TG 16:1_18:1_18:3

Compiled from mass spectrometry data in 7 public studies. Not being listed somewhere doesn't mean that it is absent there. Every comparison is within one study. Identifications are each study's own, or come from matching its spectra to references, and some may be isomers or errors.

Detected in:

* Angus cells (Canis lupus familiaris)	1 study
* CML6M cells (Canis lupus familiaris)	1 study
* CMT27 cells (Canis lupus familiaris)	1 study
* Moresco cells (Canis lupus familiaris)	1 study
* OSA8 cells (Canis lupus familiaris)	1 study
* Tyler1 cells (Canis lupus familiaris)	1 study
* skeletal muscle (Danio rerio)	1 study
* bone (Homo sapiens)	1 study
* U2OS cells (Homo sapiens)	1 study
* white adipose tissue (Homo sapiens)	1 study
* adrenal gland (Mus musculus)	1 study
* eye (Mus musculus)	1 study
* lung (Mus musculus)	1 study
* lung (Mus musculus with Mycobacterium tuberculosis)	1 study

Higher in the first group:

* dimerizer (8 h) vs untreated, in human U2OS osteosarcoma cells expressing Dmr-PERK: 1.9-fold (n=3)
* dimerizer (24 h) vs untreated, in human U2OS osteosarcoma cells expressing Dmr-PERK: 3-fold (n=3)

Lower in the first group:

* 12 weeks after Mycobacterium tuberculosis infection vs uninfected, in lung of adult female BALB/c mice: 2.1-fold (n=5)